Title: A0A8V1AAU9 – Glycine--tRNA ligase, Gallus gallus

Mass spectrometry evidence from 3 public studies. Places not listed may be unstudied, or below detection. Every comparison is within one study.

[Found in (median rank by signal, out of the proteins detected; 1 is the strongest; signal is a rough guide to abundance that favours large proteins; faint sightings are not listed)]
brain	rank 300 of 6300 (1 study)
DT40 cells	rank 260 of 4100 (1 study)
liver	rank 630 of 5300 (1 study)

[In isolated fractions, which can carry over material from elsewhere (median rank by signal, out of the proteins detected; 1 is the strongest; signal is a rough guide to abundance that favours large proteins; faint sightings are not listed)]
DT40 cells, chromatin	rank 360 of 4200 (1 study)